5568788 AAA+ ATPase domain-containing protein in Aedes aegypti [A0A6I8T9P7]

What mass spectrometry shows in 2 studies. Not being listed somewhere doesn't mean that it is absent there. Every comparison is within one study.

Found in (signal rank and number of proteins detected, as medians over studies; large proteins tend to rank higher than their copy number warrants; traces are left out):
  testis (Aedes aegypti with Wolbachia pipientis): #340 of 2400 (1 study)
  embryo (Aedes aegypti with Wolbachia pipientis): #460 of 1000 (1 study)
  Aag-2 cells (Aedes aegypti with Chikungunya virus): #620 of 1300 (1 study)
  Aag-2 cells: #740 of 1400 (1 study)